# DDOST, Dolichyl-diphosphooligosaccharide--protein glycosyltransferase 48 kDa subunit, Canis lupus [A0A5F4D3H8]

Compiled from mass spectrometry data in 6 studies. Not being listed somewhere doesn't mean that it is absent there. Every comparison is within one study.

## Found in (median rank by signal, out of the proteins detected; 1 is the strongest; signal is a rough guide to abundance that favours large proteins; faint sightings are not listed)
- endothelial colony-forming cells — rank 450 of 7200 (1 study)
- mammary tumor — rank 240 of 2000 (1 study)
- MDCK cells — rank 450 of 740 (1 study)
- SI-6 cells (Canis lupus familiaris with Influenza A virus) — rank 770 of 1300 (1 study)
- MDCK cells (Canis lupus familiaris with Influenza A virus) — rank 820 of 1300 (1 study)

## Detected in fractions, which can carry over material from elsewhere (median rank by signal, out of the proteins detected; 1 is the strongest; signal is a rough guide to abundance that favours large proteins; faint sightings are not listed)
- ileum, mucus — rank 440 of 3100 (1 study)
- distal colon, mucus — rank 490 of 3600 (1 study)
- jejunum, mucus — rank 540 of 3500 (1 study)
- proximal colon, mucus — rank 580 of 3200 (1 study)
- cecum, mucus — rank 540 of 2700 (1 study)
- duodenum, mucus — rank 610 of 3300 (1 study)

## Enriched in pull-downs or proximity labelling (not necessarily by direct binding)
- claudin 10b pull-down vs GFP alone, in anti-GFP pull-downs from MDCK-C7 cells expressing tagged human claudins or GFP: 2.5× (n=4)
- claudin 11 pull-down vs GFP alone, in anti-GFP pull-downs from MDCK-C7 cells expressing tagged human claudins or GFP: 2.1× (n=4)
- claudin 12 pull-down vs GFP alone, in anti-GFP pull-downs from MDCK-C7 cells expressing tagged human claudins or GFP: 2.2× (n=4)
- claudin 15 pull-down vs GFP alone, in anti-GFP pull-downs from MDCK-C7 cells expressing tagged human claudins or GFP: 3.9× (n=4); this study has 2 more such comparisons